**Sus scrofa DCTN4 – Dynactin subunit 4 [A0A4X1TB62]**

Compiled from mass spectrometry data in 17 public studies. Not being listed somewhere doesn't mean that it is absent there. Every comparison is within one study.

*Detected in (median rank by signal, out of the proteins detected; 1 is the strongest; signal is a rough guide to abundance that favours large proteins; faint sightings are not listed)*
• caudate nucleus; no. 980 of 5100 (1 study)
• cerebral cortex; no. 1000 of 4600 (1 study)
• left ventricle; no. 1800 of 5000 (1 study)
• artery; no. 1200 of 2100 (1 study)
• pancreas; no. 2100 of 6500 (2 studies, 1800 to 2400)
• pancreatic ductal organoids; no. 2500 of 8300 (1 study)
• lung; no. 1800 of 4200 (2 studies, 1400 to 2200)
• right ventricle; no. 2000 of 5000 (1 study)
• right atrium; no. 2000 of 5200 (1 study)
• left atrium; no. 2100 of 5200 (1 study)
• anterior pituitary cells; no. 2400 of 6400 (1 study)
• lung lower lobe; no. 1900 of 3200 (1 study)
• lung upper lobe; no. 1900 of 2900 (1 study)
• kidney; no. 2100 of 3300 (1 study)
• skeletal muscle; no. 2000 of 3000 (1 study)
• longissimus dorsi muscle; no. 2700 of 5100 (1 study)
• jejunum; no. 2400 of 3500 (1 study)
• lung; no. 2900 of 4600 (1 study)
• liver; no. 3300 of 5600 (1 study)
• endometrium; no. 3600 of 5100 (1 study)

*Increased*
• longissimus dorsi muscle of small-body Lijiang pigs | 6 months vs 0 months old, small-body Lijiang pigs | 1.7-fold (n=3)